**Proteins in small extracellular vesicles from JC polyomavirus-infected human iPSC-derived astrocytes, day 7 (1 to 401 of 3617)**

Human iPSC-derived astrocytes were infected with the Mad-1 strain of JC polyomavirus, the cause of progressive multifocal leukoencephalopathy. Seven days after infection, small extracellular vesicles were pelleted from the culture medium by differential ultracentrifugation and analysed by label-free mass spectrometry. The human and viral proteomes were searched together.

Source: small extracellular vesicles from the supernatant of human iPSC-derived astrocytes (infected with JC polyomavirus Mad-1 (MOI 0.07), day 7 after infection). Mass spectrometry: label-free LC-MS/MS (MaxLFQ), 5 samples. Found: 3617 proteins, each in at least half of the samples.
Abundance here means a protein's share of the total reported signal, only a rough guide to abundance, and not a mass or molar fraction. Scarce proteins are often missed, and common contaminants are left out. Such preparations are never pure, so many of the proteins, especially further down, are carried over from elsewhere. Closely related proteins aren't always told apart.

symbol	matched species	amount (ppm)
VIM	Homo sapiens	35000
ANXA2/ANXA2P2	Homo sapiens	31000
ANXA1	Homo sapiens	21000
ACTA2	Homo sapiens	20000
ANXA5	Homo sapiens	18000
ACTB	Homo sapiens	17000
MYH9	Homo sapiens	14000
MSN	Homo sapiens	14000
EDIL3	Homo sapiens	14000
FLNA	Homo sapiens	12000
PKM	Homo sapiens	12000
ENO1	Homo sapiens	11000
AHNAK	Homo sapiens	10000
ANXA6	Homo sapiens	9800
ITGB1	Homo sapiens	9500
PPIA	Homo sapiens	9200
GAPDH	Homo sapiens	8500
ITGAV	Homo sapiens	8300
TUBA1A/TUBA3D/TUBA3C/…	Homo sapiens	8200
TUBB2B	Homo sapiens	8100
CD44	Homo sapiens	8100
CFL1	Homo sapiens	7800
HSPA8	Homo sapiens	7600
P03089	JC polyomavirus	7400
CALM3/CALM2/CALM1	Homo sapiens	7100
EEF1A1/EEF1A1P5	Homo sapiens	6100
TNC	Homo sapiens	6100
DPYSL3	Homo sapiens	5800
GNAI2	Homo sapiens	5700
TLN1	Homo sapiens	5600
PTK7	Homo sapiens	5500
H4C1	Homo sapiens	5400
ACTN4	Homo sapiens	5400
GNB1	Homo sapiens	4800
MYL6	Homo sapiens	4400
CSPG4	Homo sapiens	4300
ALDOA	Homo sapiens	4300
VCL	Homo sapiens	4300
MFGE8	Homo sapiens	4200
PFN1	Homo sapiens	4000
TPI1	Homo sapiens	4000
NT5E	Homo sapiens	4000
LRP1	Homo sapiens	4000
ACTG1	Homo sapiens	3800
S100A11	Homo sapiens	3800
CLIC4	Homo sapiens	3700
EEF2	Homo sapiens	3700
YWHAE	Homo sapiens	3700
YWHAZ	Homo sapiens	3700
HSP90AB1	Homo sapiens	3600
CKB	Homo sapiens	3500
CTNNA1	Homo sapiens	3500
GNB2	Homo sapiens	3400
TPM4	Homo sapiens	3300
LGALS3BP	Homo sapiens	3200
ATP1A1	Homo sapiens	3200
HSPA5	Homo sapiens	3100
ACTN1	Homo sapiens	3000
LGALS1	Homo sapiens	3000
PRDX1	Homo sapiens	3000
ITGA3	Homo sapiens	2900
MVP	Homo sapiens	2800
H3-3A/H3-4	Homo sapiens	2700
EZR	Homo sapiens	2600
RPS3A	Homo sapiens	2600
EHD1	Homo sapiens	2600
PDIA3	Homo sapiens	2600
ALCAM	Homo sapiens	2600
B2M	Homo sapiens	2500
WDR1	Homo sapiens	2500
PLEC	Homo sapiens	2500
VCP	Homo sapiens	2500
NHERF1	Homo sapiens	2400
SLC3A2	Homo sapiens	2400
ATP2B4	Homo sapiens	2400
MYOF	Homo sapiens	2400
CLU	Homo sapiens	2300
PLXNB2	Homo sapiens	2300
RPS8	Homo sapiens	2300
GSN	Homo sapiens	2200
TENM3	Homo sapiens	2200
FLNB	Homo sapiens	2200
HSP90B1	Homo sapiens	2200
ITGA4	Homo sapiens	2200
TUBB	Homo sapiens	2200
SDCBP	Homo sapiens	2200
SERPINH1	Homo sapiens	2100
NES	Homo sapiens	2100
TMSB4X	Homo sapiens	2100
CD59	Homo sapiens	2100
RPL3	Homo sapiens	2100
AHNAK2	Homo sapiens	2000
CLIC1	Homo sapiens	2000
MAP1B	Homo sapiens	2000
CTNNB1	Homo sapiens	2000
FSCN1	Homo sapiens	2000
BASP1	Homo sapiens	2000
GLIPR2	Homo sapiens	2000
ITGA7	Homo sapiens	2000
HSPB1	Homo sapiens	2000
CNP	Homo sapiens	2000
PGAM1	Homo sapiens	1900
IQGAP1	Homo sapiens	1900
GNG12	Homo sapiens	1900
CAP1	Homo sapiens	1900
GDI2	Homo sapiens	1900
RDX	Homo sapiens	1900
PGK1	Homo sapiens	1900
FABP7	Homo sapiens	1800
HLA-A	Homo sapiens	1800
IGSF8	Homo sapiens	1800
P4HB	Homo sapiens	1700
PTGFRN	Homo sapiens	1700
TKT	Homo sapiens	1700
UCHL1	Homo sapiens	1700
TUBB4B	Homo sapiens	1700
CTNND1	Homo sapiens	1700
RPLP1	Homo sapiens	1700
PDCD6IP	Homo sapiens	1700
YWHAG	Homo sapiens	1700
DPYSL2	Homo sapiens	1700
FLNC	Homo sapiens	1600
EPB41L3	Homo sapiens	1600
NTN1	Homo sapiens	1600
DYNC1H1	Homo sapiens	1600
BSG	Homo sapiens	1600
RPL12	Homo sapiens	1500
MYH10	Homo sapiens	1500
RPL4	Homo sapiens	1500
RPS6	Homo sapiens	1500
HSP90AA1	Homo sapiens	1500
UBA1	Homo sapiens	1400
CALR	Homo sapiens	1400
TAGLN	Homo sapiens	1400
HSPA1B/HSPA1A	Homo sapiens	1400
CDH2	Homo sapiens	1400
RHOA	Homo sapiens	1400
FAT1	Homo sapiens	1400
NCL	Homo sapiens	1400
EPHA2	Homo sapiens	1300
NME2	Homo sapiens	1300
RPS4X	Homo sapiens	1300
FASN	Homo sapiens	1300
CCT2	Homo sapiens	1300
RPS3	Homo sapiens	1300
RPL7A	Homo sapiens	1300
CLTC	Homo sapiens	1300
NAP1L1	Homo sapiens	1300
ARHGDIA	Homo sapiens	1300
PTN	Homo sapiens	1300
RPL6	Homo sapiens	1300
PEBP1	Homo sapiens	1300
RPL7	Homo sapiens	1300
MCAM	Homo sapiens	1200
CDC42	Homo sapiens	1200
RPS7	Homo sapiens	1200
RPL10A	Homo sapiens	1200
RPS2	Homo sapiens	1200
AKAP12	Homo sapiens	1100
PODXL	Homo sapiens	1100
RPL30	Homo sapiens	1100
CADM1	Homo sapiens	1100
YWHAQ	Homo sapiens	1100
RPS16	Homo sapiens	1100
SPTBN1	Homo sapiens	1100
H2AC12/H2AC14/H2AJ/…	Homo sapiens	1100
RPLP2	Homo sapiens	1100
RAP1A	Homo sapiens	1000
SLC1A5	Homo sapiens	1000
AGRN	Homo sapiens	1000
CD9	Homo sapiens	1000
RPS11	Homo sapiens	1000
RPL18	Homo sapiens	1000
RAB7A	Homo sapiens	1000
LDHB	Homo sapiens	990
TMSB10	Homo sapiens	990
SEPTIN7	Homo sapiens	970
CAPZA1	Homo sapiens	970
CD81	Homo sapiens	960
H2AX/H2AC1	Homo sapiens	960
RAB11B/RAB11A	Homo sapiens	960
PRSS23	Homo sapiens	950
CCT3	Homo sapiens	940
SEPTIN2	Homo sapiens	940
RPS9	Homo sapiens	930
RPL10	Homo sapiens	920
PRDX6	Homo sapiens	920
RPL14	Homo sapiens	920
GPC1	Homo sapiens	910
HSPG2	Homo sapiens	900
KIF5B	Homo sapiens	900
RAC1/RAC2	Homo sapiens	900
RAB10	Homo sapiens	890
GNAI3	Homo sapiens	880
GAP43	Homo sapiens	880
RFTN1	Homo sapiens	860
ITGA5	Homo sapiens	860
P03095	JC polyomavirus	850
EIF5A/EIF5AL1	Homo sapiens	850
NRAS	Homo sapiens	850
FN1	Homo sapiens	840
PDIA4	Homo sapiens	840
CKAP4	Homo sapiens	840
MYL12A/MYL12B	Homo sapiens	840
RPS26/RPS26P11	Homo sapiens	830
CCT6A	Homo sapiens	830
NPM1	Homo sapiens	810
TXN	Homo sapiens	810
GPC4	Homo sapiens	800
IGFBP3	Homo sapiens	790
RPL5	Homo sapiens	790
TENM2	Homo sapiens	780
RPS17	Homo sapiens	780
RPS25	Homo sapiens	780
RPS18	Homo sapiens	780
RPS5	Homo sapiens	780
S100A10	Homo sapiens	770
PGD	Homo sapiens	760
DDAH1	Homo sapiens	760
RPS27A/UBC	Homo sapiens	760
RPL17	Homo sapiens	750
FABP5	Homo sapiens	750
H3C1	Homo sapiens	750
LAMC1	Homo sapiens	750
HTRA1	Homo sapiens	740
CCT8	Homo sapiens	730
HLA-E	Homo sapiens	730
CORO1C	Homo sapiens	720
HINT1	Homo sapiens	720
MARCKS	Homo sapiens	720
PALLD	Homo sapiens	720
CCT5	Homo sapiens	720
VAT1	Homo sapiens	720
CD99	Homo sapiens	720
MIF	Homo sapiens	710
ITGB5	Homo sapiens	710
RPS24	Homo sapiens	710
CCT4	Homo sapiens	710
DSTN	Homo sapiens	710
L1CAM	Homo sapiens	710
HSPA6/HSPA7	Homo sapiens	700
RPL13A	Homo sapiens	700
MACF1	Homo sapiens	700
S100A16	Homo sapiens	690
FERMT2	Homo sapiens	690
PPIB	Homo sapiens	690
SOD1	Homo sapiens	680
RPL22	Homo sapiens	680
LMNA	Homo sapiens	680
ACAT2	Homo sapiens	680
SRI	Homo sapiens	670
PROM1	Homo sapiens	670
CSRP1	Homo sapiens	660
CLTA	Homo sapiens	660
EHD2	Homo sapiens	650
RPSA	Homo sapiens	650
RPS12	Homo sapiens	650
GSTP1	Homo sapiens	650
STIP1	Homo sapiens	650
RPL18A	Homo sapiens	650
SPARC	Homo sapiens	650
EHD4	Homo sapiens	640
EPB41L2	Homo sapiens	640
TLN2	Homo sapiens	640
CRMP1	Homo sapiens	640
PLXND1	Homo sapiens	640
CD151	Homo sapiens	640
ANXA4	Homo sapiens	630
IGFBP5	Homo sapiens	630
CANX	Homo sapiens	630
MTHFD1	Homo sapiens	630
YWHAB	Homo sapiens	620
ATP6V1B2	Homo sapiens	620
MDH1	Homo sapiens	610
TCP1	Homo sapiens	610
NAP1L4	Homo sapiens	610
RPL11	Homo sapiens	610
IGSF3	Homo sapiens	610
CCT7	Homo sapiens	600
NCAM1	Homo sapiens	600
ITGB8	Homo sapiens	600
RPLP0/RPLP0P6	Homo sapiens	600
SH3BGRL3	Homo sapiens	600
ANPEP	Homo sapiens	600
DLG1	Homo sapiens	600
PHGDH	Homo sapiens	600
RAB1A	Homo sapiens	590
KPNB1	Homo sapiens	580
CAPZB	Homo sapiens	580
RPL13	Homo sapiens	580
SSC5D	Homo sapiens	570
ECE1	Homo sapiens	570
CFL2	Homo sapiens	570
PARK7	Homo sapiens	570
CCDC80	Homo sapiens	570
LAMP1	Homo sapiens	570
RAN	Homo sapiens	570
SEPTIN11	Homo sapiens	570
LAMB1	Homo sapiens	560
HYOU1	Homo sapiens	560
RPL9	Homo sapiens	560
RPL28	Homo sapiens	560
TBCA	Homo sapiens	560
PFN2	Homo sapiens	560
MRC2	Homo sapiens	550
CALU	Homo sapiens	550
PPP2R1A	Homo sapiens	550
GDI1	Homo sapiens	550
PDLIM1	Homo sapiens	550
HNRNPU	Homo sapiens	550
RPL15	Homo sapiens	540
RPS13	Homo sapiens	540
PSAT1	Homo sapiens	540
THY1	Homo sapiens	540
ST13/ST13P5	Homo sapiens	540
NPTN	Homo sapiens	540
RPL27	Homo sapiens	540
RPL32	Homo sapiens	530
RPS23	Homo sapiens	530
PACSIN2	Homo sapiens	530
STMN1	Homo sapiens	530
RPL34	Homo sapiens	530
FLOT1	Homo sapiens	530
HSPA4	Homo sapiens	530
SND1	Homo sapiens	530
RPN1	Homo sapiens	530
GNB4	Homo sapiens	520
HNRNPC	Homo sapiens	520
GDF10	Homo sapiens	520
ATIC	Homo sapiens	520
FLOT2	Homo sapiens	510
DDAH2	Homo sapiens	510
LGALS3	Homo sapiens	510
RALA	Homo sapiens	510
RPL8	Homo sapiens	500
NIBAN2	Homo sapiens	500
AARS1	Homo sapiens	500
CELSR2	Homo sapiens	500
HSPD1	Homo sapiens	500
NOTCH1	Homo sapiens	500
PABPC1	Homo sapiens	500
PCBP1	Homo sapiens	490
PRDX5	Homo sapiens	490
IDH1	Homo sapiens	490
CASK	Homo sapiens	480
CAMK2D	Homo sapiens	480
COPA	Homo sapiens	480
BANF1	Homo sapiens	480
PSMA7	Homo sapiens	470
GPI	Homo sapiens	470
ADAM9	Homo sapiens	470
ACTR3	Homo sapiens	460
GLO1	Homo sapiens	460
GANAB	Homo sapiens	460
SYNCRIP	Homo sapiens	460
USP5	Homo sapiens	460
IGF2R	Homo sapiens	460
RPL23	Homo sapiens	450
PSMA1	Homo sapiens	450
TUBB8	Homo sapiens	450
RAB5C	Homo sapiens	450
FKBP1A/FKBP1C	Homo sapiens	450
MOXD1	Homo sapiens	450
ANGPTL2	Homo sapiens	450
EPHB2	Homo sapiens	450
CAVIN1	Homo sapiens	440
RPL21	Homo sapiens	440
PDIA6	Homo sapiens	440
GLRX3	Homo sapiens	440
DCTN2	Homo sapiens	440
POSTN	Homo sapiens	440
ESD	Homo sapiens	440
FTH1	Homo sapiens	440
DCTN1	Homo sapiens	440
RPS20	Homo sapiens	430
ACLY	Homo sapiens	430
NHERF2	Homo sapiens	430
GFAP	Homo sapiens	430
CD47	Homo sapiens	430
SEPTIN9	Homo sapiens	430
AP2A1	Homo sapiens	430
CPNE1	Homo sapiens	430
ITGB4	Homo sapiens	420
UTRN	Homo sapiens	420
MYO1B	Homo sapiens	420
MDK	Homo sapiens	420
AHCY	Homo sapiens	420
G6PD	Homo sapiens	410
CXADR	Homo sapiens	410
RPS14	Homo sapiens	410
ENAH	Homo sapiens	410
PYGB	Homo sapiens	410
RPL35A	Homo sapiens	410
PLXNA1	Homo sapiens	410
PRKCA	Homo sapiens	410
DCHS1	Homo sapiens	410
SFN	Homo sapiens	410
STXBP3	Homo sapiens	400
RPL24	Homo sapiens	400
RPL23A	Homo sapiens	400
ABI1	Homo sapiens	400

The viral major capsid protein VP1 ranks among the most abundant proteins in the vesicle pellet. Virions sediment at 100,000 g, so some of this signal probably comes from viral particles that co-purify with the vesicles. The rest of the top of the list is dominated by annexins, cytoskeletal proteins, integrins and CD44, as in vesicles from uninfected astrocytes. The replicates are independent cultures of astrocytes derived from two donors.